== Salmo salar LOC106576424, Myotrophin ==

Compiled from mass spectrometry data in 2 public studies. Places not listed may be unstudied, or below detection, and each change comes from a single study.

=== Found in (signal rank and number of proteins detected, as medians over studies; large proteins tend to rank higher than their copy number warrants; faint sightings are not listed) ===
* skin mucus: no. 290 of 860 (1 study)
* telencephalon: no. 2700 of 9700 (1 study)
* pituitary gland: no. 3100 of 9400 (1 study)
* cerebellum: no. 3200 of 9300 (1 study)
* medulla oblongata: no. 3400 of 9100 (1 study)
* optic tectum: no. 3700 of 9400 (1 study)